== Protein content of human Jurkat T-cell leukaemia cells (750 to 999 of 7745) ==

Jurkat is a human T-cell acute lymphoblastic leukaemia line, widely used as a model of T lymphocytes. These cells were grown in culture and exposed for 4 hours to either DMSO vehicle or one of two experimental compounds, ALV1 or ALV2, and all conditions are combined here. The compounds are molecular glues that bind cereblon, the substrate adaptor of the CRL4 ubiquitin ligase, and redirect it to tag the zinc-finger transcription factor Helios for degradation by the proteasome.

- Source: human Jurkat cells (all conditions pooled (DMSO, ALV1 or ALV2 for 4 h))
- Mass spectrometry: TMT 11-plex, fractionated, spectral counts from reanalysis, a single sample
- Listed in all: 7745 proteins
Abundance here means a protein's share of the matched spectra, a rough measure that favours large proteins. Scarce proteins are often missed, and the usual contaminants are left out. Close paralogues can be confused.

- FKBP5, Peptidyl-prolyl cis-trans isomerase FKBP5 [Q13451] — 0.028%
- ARHGAP45, Rho GTPase-activating protein 45 [Q92619] — 0.028%
- CPSF2, Cleavage and polyadenylation specificity factor subunit 2 [Q9P2I0] — 0.028%
- BLM, RecQ-like DNA helicase BLM [P54132] — 0.028%
- SKIC3, Superkiller complex protein 3 [Q6PGP7] — 0.028%
- ERBIN, Erbin [Q96RT1] — 0.028%
- CUL2, Cullin-2 [Q13617] — 0.028%
- LASP1, LIM and SH3 domain protein 1 [Q14847] — 0.028%
- PRMT1, Protein arginine N-methyltransferase 1 [Q99873] — 0.028%
- EIF5, Eukaryotic translation initiation factor 5 [P55010] — 0.028%
- RRP12, RRP12-like protein [Q5JTH9] — 0.028%
- ARID1B, AT-rich interactive domain-containing protein 1B [Q8NFD5] — 0.028%
- SRP68, Signal recognition particle subunit SRP68 [Q9UHB9] — 0.028%
- ZC3H14, Zinc finger CCCH domain-containing protein 14 [Q6PJT7] — 0.028%
- CAPG, Macrophage-capping protein [P40121] — 0.028%
- UFL1, E3 UFM1-protein ligase 1 [O94874] — 0.028%
- SPAG9, C-Jun-amino-terminal kinase-interacting protein 4 [O60271] — 0.028%
- PSMA2, Proteasome subunit alpha type-2 [P25787] — 0.028%
- CTR9, RNA polymerase-associated protein CTR9 homolog [Q6PD62] — 0.028%
- LRRC47, Leucine-rich repeat-containing protein 47 [Q8N1G4] — 0.028%
- TRAP1, Heat shock protein 75 kDa, mitochondrial [Q12931] — 0.028%
- TBL3, Transducin beta-like protein 3 [Q12788] — 0.027%
- RFC5, Replication factor C subunit 5 [P40937] — 0.027%
- ADH5, Alcohol dehydrogenase class-3 [P11766] — 0.027%
- YBX3, Y-box-binding protein 3 [P16989] — 0.027%
- CHERP, Calcium homeostasis endoplasmic reticulum protein [Q8IWX8] — 0.027%
- DOCK7, Dedicator of cytokinesis protein 7 [Q96N67] — 0.027%
- PGM1, Phosphoglucomutase-1 [P36871] — 0.027%
- TCEA1, Transcription elongation factor A protein 1 [P23193] — 0.027%
- PSMB4, Proteasome subunit beta type-4 [P28070] — 0.027%
- EIF3J, Eukaryotic translation initiation factor 3 subunit J [O75822] — 0.027%
- ELP1, Elongator complex protein 1 [O95163] — 0.027%
- RPS19, Small ribosomal subunit protein eS19 [P39019] — 0.027%
- NCOR2, Nuclear receptor corepressor 2 [Q9Y618] — 0.027%
- HSPA4L, Heat shock 70 kDa protein 4L [O95757] — 0.027%
- PAFAH1B1, Platelet-activating factor acetylhydrolase IB subunit beta [P43034] — 0.027%
- PHB2, Prohibitin-2 [Q99623] — 0.027%
- HK2, Hexokinase-2 [P52789] — 0.027%
- UBR1, E3 ubiquitin-protein ligase UBR1 [Q8IWV7] — 0.027%
- AKAP13, A-kinase anchor protein 13 [Q12802] — 0.027%
- GAK, Cyclin-G-associated kinase [O14976] — 0.027%
- AP1G1, AP-1 complex subunit gamma-1 [O43747] — 0.027%
- RNF40, E3 ubiquitin-protein ligase BRE1B [O75150] — 0.027%
- RAD23A, UV excision repair protein RAD23 homolog A [P54725] — 0.027%
- DNAJB1, DnaJ homolog subfamily B member 1 [P25685] — 0.027%
- RABEP1, Rab GTPase-binding effector protein 1 [Q15276] — 0.027%
- EPS15L1, Epidermal growth factor receptor substrate 15-like 1 [Q9UBC2] — 0.027%
- SIN3A, Paired amphipathic helix protein Sin3a [Q96ST3] — 0.027%
- SNW1, SNW domain-containing protein 1 [Q13573] — 0.027%
- DHX29, ATP-dependent RNA helicase DHX29 [Q7Z478] — 0.027%
- SEC31A, Protein transport protein Sec31A [O94979] — 0.027%
- IGF2BP1, Insulin-like growth factor 2 mRNA-binding protein 1 [Q9NZI8] — 0.027%
- DDX39B, Spliceosome RNA helicase DDX39B [Q13838] — 0.027%
- CUX1, Homeobox protein cut-like 1 [P39880] — 0.027%
- GLOD4, Glyoxalase domain-containing protein 4 [Q9HC38] — 0.027%
- TSR1, Pre-rRNA-processing protein TSR1 homolog [Q2NL82] — 0.027%
- SH3KBP1, SH3 domain-containing kinase-binding protein 1 [Q96B97] — 0.027%
- PCF11, Pre-mRNA cleavage complex 2 protein Pcf11 [O94913] — 0.027%
- KDM2A, Lysine-specific demethylase 2A [Q9Y2K7] — 0.027%
- PRPS2, Ribose-phosphate pyrophosphokinase 2 [P11908] — 0.027%
- CLIC1, Chloride intracellular channel protein 1 [O00299] — 0.027%
- FAM98B, Protein FAM98B [Q52LJ0] — 0.027%
- AP3D1, AP-3 complex subunit delta-1 [O14617] — 0.027%
- RPL7, Large ribosomal subunit protein uL30 [P18124] — 0.027%
- ZC3H11A, Zinc finger CCCH domain-containing protein 11A [O75152] — 0.027%
- C9orf78, Splicing factor C9orf78 [Q9NZ63] — 0.027%
- GTF3C4, General transcription factor 3C polypeptide 4 [Q9UKN8] — 0.027%
- KIF2A, Kinesin-like protein KIF2A [O00139] — 0.027%
- HARS1, Histidine--tRNA ligase, cytoplasmic [P12081] — 0.027%
- CUL4B, Cullin-4B [Q13620] — 0.027%
- KHDRBS1, KH domain-containing, RNA-binding, signal transduction-associated protein 1 [Q07666] — 0.027%
- KIF14, Kinesin-like protein KIF14 [Q15058] — 0.027%
- ALDH9A1, 4-trimethylaminobutyraldehyde dehydrogenase [P49189] — 0.027%
- SDHA, Succinate dehydrogenase [ubiquinone] flavoprotein subunit, mitochondrial [P31040] — 0.027%
- ADNP, Activity-dependent neuroprotector homeobox protein [Q9H2P0] — 0.027%
- PRPF4, U4/U6 small nuclear ribonucleoprotein Prp4 [O43172] — 0.027%
- BTF3, Transcription factor BTF3 [P20290] — 0.027%
- EFL1, Elongation factor-like GTPase 1 [Q7Z2Z2] — 0.026%
- PSMD6, 26S proteasome non-ATPase regulatory subunit 6 [Q15008] — 0.026%
- YTHDC2, 3'-5' RNA helicase YTHDC2 [Q9H6S0] — 0.026%
- BTAF1, TATA-binding protein-associated factor 172 [O14981] — 0.026%
- PAPSS1, Bifunctional 3'-phosphoadenosine 5'-phosphosulfate synthase 1 [O43252] — 0.026%
- WDR12, Ribosome biogenesis protein WDR12 [Q9GZL7] — 0.026%
- COPS4, COP9 signalosome complex subunit 4 [Q9BT78] — 0.026%
- TBL1XR1, F-box-like/WD repeat-containing protein TBL1XR1 [Q9BZK7] — 0.026%
- POGZ, Pogo transposable element with ZNF domain [Q7Z3K3] — 0.026%
- SBF1, Myotubularin-related protein 5 [O95248] — 0.026%
- MED12, Mediator of RNA polymerase II transcription subunit 12 [Q93074] — 0.026%
- HNRNPDL, Heterogeneous nuclear ribonucleoprotein D-like [O14979] — 0.026%
- AIMP1, Aminoacyl tRNA synthase complex-interacting multifunctional protein 1 [Q12904] — 0.026%
- PPAT, Amidophosphoribosyltransferase [Q06203] — 0.026%
- ACTR1A, Alpha-centractin [P61163] — 0.026%
- TOPBP1, DNA topoisomerase 2-binding protein 1 [Q92547] — 0.026%
- IARS2, Isoleucine--tRNA ligase, mitochondrial [Q9NSE4] — 0.026%
- NBEAL2, Neurobeachin-like protein 2 [Q6ZNJ1] — 0.026%
- RPS6KA3, Ribosomal protein S6 kinase alpha-3 [P51812] — 0.026%
- NUDCD1, NudC domain-containing protein 1 [Q96RS6] — 0.026%
- DMXL2, DmX-like protein 2 [Q8TDJ6] — 0.026%
- ALDOC, Fructose-bisphosphate aldolase C [P09972] — 0.026%
- PTPN6, Tyrosine-protein phosphatase non-receptor type 6 [P29350] — 0.026%
- CCDC88A, Girdin [Q3V6T2] — 0.026%
- IDE, Insulin-degrading enzyme [P14735] — 0.026%
- NOP56, Nucleolar protein 56 [O00567] — 0.026%
- GNB1, Guanine nucleotide-binding protein G(I)/G(S)/G(T) subunit beta-1 [P62873] — 0.026%
- POLE, DNA polymerase epsilon catalytic subunit A [Q07864] — 0.026%
- AHCTF1, Protein ELYS [Q8WYP5] — 0.026%
- NUP50, Nuclear pore complex protein Nup50 [Q9UKX7] — 0.026%
- NAPA, Alpha-soluble NSF attachment protein [P54920] — 0.026%
- NOLC1, Nucleolar and coiled-body phosphoprotein 1 [Q14978] — 0.026%
- TNRC6B, Trinucleotide repeat-containing gene 6B protein [Q9UPQ9] — 0.026%
- VPS35, Vacuolar protein sorting-associated protein 35 [Q96QK1] — 0.026%
- SEPTIN11, Septin-11 [Q9NVA2] — 0.026%
- CSNK2A1, Casein kinase II subunit alpha [P68400] — 0.026%
- HADH, Hydroxyacyl-coenzyme A dehydrogenase, mitochondrial [Q16836] — 0.026%
- ABCE1, ATP-binding cassette sub-family E member 1 [P61221] — 0.026%
- ANKRD17, Ankyrin repeat domain-containing protein 17 [O75179] — 0.025%
- LSS, Lanosterol synthase [P48449] — 0.025%
- PWP2, Periodic tryptophan protein 2 homolog [Q15269] — 0.025%
- RRM2, Ribonucleoside-diphosphate reductase subunit M2 [P31350] — 0.025%
- NUP188, Nucleoporin NUP188 [Q5SRE5] — 0.025%
- CDC40, Pre-mRNA-processing factor 17 [O60508] — 0.025%
- ALYREF, THO complex subunit 4 [Q86V81] — 0.025%
- RPS11, Small ribosomal subunit protein uS17 [P62280] — 0.025%
- PES1, Pescadillo homolog [O00541] — 0.025%
- DIP2B, Disco-interacting protein 2 homolog B [Q9P265] — 0.025%
- DGKA, Diacylglycerol kinase alpha [P23743] — 0.025%
- SNRNP40, U5 small nuclear ribonucleoprotein 40 kDa protein [Q96DI7] — 0.025%
- SPAG5, Sperm-associated antigen 5 [Q96R06] — 0.025%
- IPO4, Importin-4 [Q8TEX9] — 0.025%
- RPRD2, Regulation of nuclear pre-mRNA domain-containing protein 2 [Q5VT52] — 0.025%
- RPL30, Large ribosomal subunit protein eL30 [P62888] — 0.025%
- MDH1, Malate dehydrogenase, cytoplasmic [P40925] — 0.025%
- GIGYF2, GRB10-interacting GYF protein 2 [Q6Y7W6] — 0.025%
- RPL13, Large ribosomal subunit protein eL13 [P26373] — 0.025%
- GDI1, Rab GDP dissociation inhibitor alpha [P31150] — 0.025%
- RBBP6, E3 ubiquitin-protein ligase RBBP6 [Q7Z6E9] — 0.025%
- NCKAP1L, Nck-associated protein 1-like [P55160] — 0.025%
- RAB11A, Ras-related protein Rab-11A [P62491] — 0.025%
- CDK12, Cyclin-dependent kinase 12 [Q9NYV4] — 0.025%
- EPB41, Protein 4.1 [P11171] — 0.025%
- PPP1R7, Protein phosphatase 1 regulatory subunit 7 [Q15435] — 0.025%
- PRKCQ, Protein kinase C theta type [Q04759] — 0.025%
- DICER1, Endoribonuclease Dicer [Q9UPY3] — 0.025%
- ZCCHC8, Zinc finger CCHC domain-containing protein 8 [Q6NZY4] — 0.025%
- THOC5, THO complex subunit 5 [Q13769] — 0.025%
- ERH, Enhancer of rudimentary homolog [P84090] — 0.025%
- ARF4, ADP-ribosylation factor 4 [P18085] — 0.025%
- RTN4, Reticulon-4 [Q9NQC3] — 0.025%
- DDX41, Probable ATP-dependent RNA helicase DDX41 [Q9UJV9] — 0.025%
- SET, Protein SET [Q01105] — 0.025%
- SEC13, Protein SEC13 homolog [P55735] — 0.025%
- CHAMP1, Chromosome alignment-maintaining phosphoprotein 1 [Q96JM3] — 0.025%
- DDX24, ATP-dependent RNA helicase DDX24 [Q9GZR7] — 0.025%
- RECQL, ATP-dependent DNA helicase Q1 [P46063] — 0.025%
- NAA35, N-alpha-acetyltransferase 35, NatC auxiliary subunit [Q5VZE5] — 0.025%
- XAB2, Pre-mRNA-splicing factor SYF1 [Q9HCS7] — 0.025%
- EIF3H, Eukaryotic translation initiation factor 3 subunit H [O15372] — 0.025%
- FUBP3, Far upstream element-binding protein 3 [Q96I24] — 0.025%
- SCRIB, Protein scribble homolog [Q14160] — 0.025%
- USP5, Ubiquitin carboxyl-terminal hydrolase 5 [P45974] — 0.025%
- CPSF3, Cleavage and polyadenylation specificity factor subunit 3 [Q9UKF6] — 0.025%
- UNC45A, Protein unc-45 homolog A [Q9H3U1] — 0.025%
- BOP1, Ribosome biogenesis protein BOP1 [Q14137] — 0.025%
- ACADVL, Very long-chain specific acyl-CoA dehydrogenase, mitochondrial [P49748] — 0.025%
- MIA3, Transport and Golgi organization protein 1 homolog [Q5JRA6] — 0.025%
- RPL9, Large ribosomal subunit protein uL6 [P32969] — 0.025%
- CYB5B, Cytochrome b5 type B [O43169] — 0.025%
- PDLIM1, PDZ and LIM domain protein 1 [O00151] — 0.025%
- NRDC, Nardilysin [O43847] — 0.025%
- EPB41L2, Band 4.1-like protein 2 [O43491] — 0.025%
- WNK1, Serine/threonine-protein kinase WNK1 [Q9H4A3] — 0.025%
- RCSD1, CapZ-interacting protein [Q6JBY9] — 0.025%
- FKBP1A, Peptidyl-prolyl cis-trans isomerase FKBP1A [P62942] — 0.025%
- CEP350, Centrosome-associated protein 350 [Q5VT06] — 0.025%
- DNAJA2, DnaJ homolog subfamily A member 2 [O60884] — 0.025%
- ATP6V1B2, V-type proton ATPase subunit B, brain isoform [P21281] — 0.025%
- EIF4G3, Eukaryotic translation initiation factor 4 gamma 3 [O43432] — 0.025%
- NUP107, Nuclear pore complex protein Nup107 [P57740] — 0.025%
- ADD3, Gamma-adducin [Q9UEY8] — 0.025%
- PSMA7, Proteasome subunit alpha type-7 [O14818] — 0.025%
- CARMIL2, Capping protein, Arp2/3 and myosin-I linker protein 2 [Q6F5E8] — 0.025%
- MAPRE1, Microtubule-associated protein RP/EB family member 1 [Q15691] — 0.024%
- FMNL1, Formin-like protein 1 [O95466] — 0.024%
- SRM, Spermidine synthase [P19623] — 0.024%
- ATXN10, Ataxin-10 [Q9UBB4] — 0.024%
- RBM25, RNA-binding protein 25 [P49756] — 0.024%
- TUBGCP2, Gamma-tubulin complex component 2 [Q9BSJ2] — 0.024%
- ERCC6L, DNA excision repair protein ERCC-6-like [Q2NKX8] — 0.024%
- U2AF1, Splicing factor U2AF 35 kDa subunit [Q01081] — 0.024%
- ECPAS, Proteasome adapter and scaffold protein ECM29 [Q5VYK3] — 0.024%
- BZW2, eIF5-mimic protein 1 [Q9Y6E2] — 0.024%
- ANKLE2, Ankyrin repeat and LEM domain-containing protein 2 [Q86XL3] — 0.024%
- HELZ, Probable helicase with zinc finger domain [P42694] — 0.024%
- ADSL, Adenylosuccinate lyase [P30566] — 0.024%
- TXN, Thioredoxin [P10599] — 0.024%
- RPL13A, Large ribosomal subunit protein uL13 [P40429] — 0.024%
- ITGA4, Integrin alpha-4 [P13612] — 0.024%
- ECH1, Delta(3,5)-Delta(2,4)-dienoyl-CoA isomerase, mitochondrial [Q13011] — 0.024%
- ITGB2, Integrin beta-2 [P05107] — 0.024%
- PSMB1, Proteasome subunit beta type-1 [P20618] — 0.024%
- AKR1B1, Aldo-keto reductase family 1 member B1 [P15121] — 0.024%
- RBM15, RNA-binding protein 15 [Q96T37] — 0.024%
- RRP1B, Ribosomal RNA processing protein 1 homolog B [Q14684] — 0.024%
- NOMO2, BOS complex subunit NOMO2 [Q5JPE7] — 0.024%
- SBNO1, Protein strawberry notch homolog 1 [A3KN83] — 0.024%
- CHD1L, Chromodomain-helicase-DNA-binding protein 1-like [Q86WJ1] — 0.024%
- HECTD4, Probable E3 ubiquitin-protein ligase HECTD4 [Q9Y4D8] — 0.024%
- WAPL, Wings apart-like protein homolog [Q7Z5K2] — 0.024%
- RNPS1, RNA-binding protein with serine-rich domain 1 [Q15287] — 0.024%
- ZMYM2, Zinc finger MYM-type protein 2 [Q9UBW7] — 0.024%
- SUGP2, SURP and G-patch domain-containing protein 2 [Q8IX01] — 0.024%
- GRSF1, G-rich sequence factor 1 [Q12849] — 0.024%
- ANXA7, Annexin A7 [P20073] — 0.024%
- PPP2R5D, Serine/threonine-protein phosphatase 2A 56 kDa regulatory subunit delta isoform [Q14738] — 0.024%
- DYNC1I2, Cytoplasmic dynein 1 intermediate chain 2 [Q13409] — 0.024%
- GLRX3, Glutaredoxin-3 [O76003] — 0.024%
- DUT, Deoxyuridine 5'-triphosphate nucleotidohydrolase, mitochondrial [P33316] — 0.024%
- EIF3G, Eukaryotic translation initiation factor 3 subunit G [O75821] — 0.024%
- OXCT1, Succinyl-CoA:3-ketoacid coenzyme A transferase 1, mitochondrial [P55809] — 0.024%
- MT2A, Metallothionein-2 [P02795] — 0.024%
- TNKS1BP1, 182 kDa tankyrase-1-binding protein [Q9C0C2] — 0.024%
- SMC5, Structural maintenance of chromosomes protein 5 [Q8IY18] — 0.024%
- WBP11, WW domain-binding protein 11 [Q9Y2W2] — 0.024%
- PSME3, Proteasome activator complex subunit 3 [P61289] — 0.024%
- RPL7A, Large ribosomal subunit protein eL8 [P62424] — 0.023%
- RBM26, RNA-binding protein 26 [Q5T8P6] — 0.023%
- CEP131, Centrosomal protein of 131 kDa [Q9UPN4] — 0.023%
- VPS13A, Intermembrane lipid transfer protein VPS13A [Q96RL7] — 0.023%
- SAMD9, Sterile alpha motif domain-containing protein 9 [Q5K651] — 0.023%
- RAB3GAP2, Rab3 GTPase-activating protein non-catalytic subunit [Q9H2M9] — 0.023%
- ACAT1, Acetyl-CoA acetyltransferase, mitochondrial [P24752] — 0.023%
- POLR3A, DNA-directed RNA polymerase III subunit RPC1 [O14802] — 0.023%
- PSMD12, 26S proteasome non-ATPase regulatory subunit 12 [O00232] — 0.023%
- CRKL, Crk-like protein [P46109] — 0.023%
- FBL, rRNA 2'-O-methyltransferase fibrillarin [P22087] — 0.023%
- RAB7A, Ras-related protein Rab-7a [P51149] — 0.023%
- ETF1, Eukaryotic peptide chain release factor subunit 1 [P62495] — 0.023%
- NUP160, Nuclear pore complex protein Nup160 [Q12769] — 0.023%
- CDC37, Hsp90 co-chaperone Cdc37 [Q16543] — 0.023%
- RPS5, Small ribosomal subunit protein uS7 [P46782] — 0.023%
- RAPGEF6, Rap guanine nucleotide exchange factor 6 [Q8TEU7] — 0.023%
- ATAD2B, ATPase family AAA domain-containing protein 2B [Q9ULI0] — 0.023%
- TMF1, TATA element modulatory factor [P82094] — 0.023%
- PLRG1, Pleiotropic regulator 1 [O43660] — 0.023%
- TXNL1, Thioredoxin-like protein 1 [O43396] — 0.023%
- ITSN2, Intersectin-2 [Q9NZM3] — 0.023%
- CEP97, Centrosomal protein of 97 kDa [Q8IW35] — 0.023%
- TRAPPC8, Trafficking protein particle complex subunit 8 [Q9Y2L5] — 0.023%
- LNPEP, Leucyl-cystinyl aminopeptidase [Q9UIQ6] — 0.023%
- SMARCD1, SWI/SNF-related matrix-associated actin-dependent regulator of chromatin subfamily D member 1 [Q96GM5] — 0.023%